# VLDL protein composition in Apoa5 knockout versus wild-type mice (Q Exactive analysis)

Plasma from fasted Apoa5 knockout and wild-type C57BL/6 mice was pooled, VLDL was isolated by ultracentrifugation, and its proteins were compared by label-free mass spectrometry. APOA5 is a minor apolipoprotein that is nonetheless a key regulator of plasma triglycerides, and its loss produces larger, triglyceride-enriched VLDL that are cleared more slowly by the liver.

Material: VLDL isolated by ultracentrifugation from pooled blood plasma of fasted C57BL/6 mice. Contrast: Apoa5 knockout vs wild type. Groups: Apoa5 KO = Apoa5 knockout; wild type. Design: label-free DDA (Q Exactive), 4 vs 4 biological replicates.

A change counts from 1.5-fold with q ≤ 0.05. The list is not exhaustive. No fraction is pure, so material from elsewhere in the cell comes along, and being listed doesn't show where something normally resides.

Of 226 proteins compared, 6 were higher and 2 lower in “Apoa5 KO” than in “wild type”.

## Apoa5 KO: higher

| Gene | Protein id | Protein | Fold | Consistent replicates |
| --- | --- | --- | --- | --- |
| Serpina1d | Q00897 | Alpha-1-antitrypsin 1-4 | 18x | 3/3 |
| Ldlr | P35951 | Low-density lipoprotein receptor | 12x | 4/4 |
| Pcyox1 | Q9CQF9 | Prenylcysteine oxidase 1 | 5.7x | 4/4 |
| H2-Q10 | P01898 | H-2 class I histocompatibility antigen, Q10 alpha chain | 4.2x | 4/4 |
| Apoa1 | Q00623 | Apolipoprotein A-I | 4.1x | 4/4 |

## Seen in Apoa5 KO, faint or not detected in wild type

| Symbol | Accession | Protein | Replicates detected |
| --- | --- | --- | --- |
| Cpn2 | Q9DBB9 | Carboxypeptidase N subunit 2 | 4/4 |

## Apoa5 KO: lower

| Gene | Accession | Protein | Fold | Consistent replicates |
| --- | --- | --- | --- | --- |
| Saa2 | P05367 | Serum amyloid A-2 protein | 110x | 4/4 |
| Saa1 | P05366 | Serum amyloid A-1 protein | 28x | 4/4 |

Serum amyloid A1 and A2 are strongly reduced on knockout VLDL, whereas APOA1, PCYOX1 and H2-Q10 are increased, pointing to a shift in which plasma proteins associate with the particles when APOA5 is missing. SAA is an acute-phase protein whose plasma level varies greatly with inflammatory state, so the magnitude of its change may partly reflect the condition of the pooled animals.